== Drosophila melanogaster FK506-binding protein 59 (Fkbp59) [Q9VL78] ==

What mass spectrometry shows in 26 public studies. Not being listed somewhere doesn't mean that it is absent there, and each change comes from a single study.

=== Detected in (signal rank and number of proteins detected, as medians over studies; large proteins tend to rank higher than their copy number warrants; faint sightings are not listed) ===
preblastoderm embryo extract — rank 48 of 2500 (1 study)
testis — rank 130 of 5700 (1 study)
embryo — rank 140 of 1600 (1 study)
S2 cells (Drosophila melanogaster with Cricket paralysis virus) — rank 140 of 1400 (1 study)
S2 cells — rank 150 of 1400 (1 study)
S2R+ cells — rank 310 of 4200 (1 study)
larva — rank 720 of 5100 (2 studies, 720 to 730)
prepupa — rank 880 of 6900 (1 study)
whole body — rank 620 of 3100 (3 studies, 360 to 860)
head — rank 770 of 4600 (4 studies, 190 to 1300)
flight muscle — rank 930 of 2200 (1 study)
midgut — rank 900 of 1900 (2 studies, 710 to 1100)
male accessory gland — rank 930 of 1500 (1 study)

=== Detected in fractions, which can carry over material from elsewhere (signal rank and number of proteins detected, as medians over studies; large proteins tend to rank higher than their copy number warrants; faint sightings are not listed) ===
L2-4 cells, cytoplasm — rank 150 of 3300 (1 study)
L2-4 cells, membranes — rank 210 of 3900 (1 study)
L2-4 cells, soluble nuclear extract — rank 280 of 3800 (1 study)
L2-4 cells, chromatin — rank 310 of 3400 (1 study)
ovarian somatic cells, chromatin — rank 150 of 690 (1 study)
brain, mitochondria — rank 420 of 2000 (1 study)
S2 cells, lipid droplets — rank 1200 of 4100 (1 study)

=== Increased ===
P. entomophila infection (16 h) vs uninfected [dissected guts of adult female Drosophila melanogaster]: 1.5x (n=5)

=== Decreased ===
POLγ exonuclease-deficient mtDNA mutator vs tamas wild-type control [fat body of third instar Drosophila melanogaster larvae]: 1.6x (n=4)

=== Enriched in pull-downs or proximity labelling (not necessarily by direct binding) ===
cytosolic V5-TurboID vs lacZ without TurboID [NeutrAvidin pull-downs of biotinylated proteins from fat body of Drosophila melanogaster larvae 0 h after wing imaginal disc ablation]: 15x (n=3)
Golgi Mgat2-TurboID vs lacZ without TurboID [NeutrAvidin pull-downs of biotinylated proteins from fat body of non-ablated Drosophila melanogaster larvae, sampled at the 0 h time point]: 13x (n=3)
cytosolic V5-TurboID vs lacZ without TurboID [NeutrAvidin pull-downs of biotinylated proteins from fat body of non-ablated Drosophila melanogaster larvae, sampled at the 0 h time point]: 120x (n=3)
Golgi Mgat2-TurboID vs lacZ without TurboID [NeutrAvidin pull-downs of biotinylated proteins from fat body of non-ablated Drosophila melanogaster larvae, sampled at the 6 h time point]: quantified only in Golgi Mgat2-TurboID (n=3)
anti-BRP immunoprecipitation vs IgG control [immunoprecipitates from synaptosome preparations of adult Drosophila melanogaster heads]: 6.6x (n=4)
dSTING-MiniTurbo pull-down vs EGFP control [streptavidin pull-downs of biotinylated proteins from Drosophila S2 cells]: 2.4x (n=6)
Cmb:GFP with GFP nanobody-TurboID vs flies without Cmb:GFP [streptavidin pull-downs from testes lysates of Drosophila expressing GFP nanobody-TurboID]: 2.1x (n=3)